## Bacillus subtilis rimM (Ribosome maturation factor RimM)

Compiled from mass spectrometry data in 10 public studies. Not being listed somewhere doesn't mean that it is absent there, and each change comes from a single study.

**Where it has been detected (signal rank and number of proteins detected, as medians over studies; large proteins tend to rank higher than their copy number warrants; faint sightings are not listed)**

spores and germinating cells	no. 450 of 1500 (1 study)
spores	no. 520 of 1500 (2 studies, 370 to 680)
cultured cells	no. 570 of 1700 (6 studies, 410 to 910)
pellicle biofilm	no. 960 of 2500 (1 study)

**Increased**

75 g/L surfactin (10 min) vs untreated [Bacillus subtilis strain 168 (KM0) cells grown in mineral salt medium]: 1.7× (n=3)

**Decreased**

3% ethanol (60 min) vs untreated [Bacillus subtilis PY79 wild-type cells]: 1.6× (n=3)
3% ethanol (60 min) vs untreated, in rsbRA/rsbS stop-codon strain [Bacillus subtilis PY79 cells with stop codons in rsbRA and rsbS and deletion of other stressosome components]: 1.6× (n=3)
20 h vs 8 h of biofilm growth [pellicle biofilm of Bacillus subtilis NCIB 3610]: 1.5× (n=3)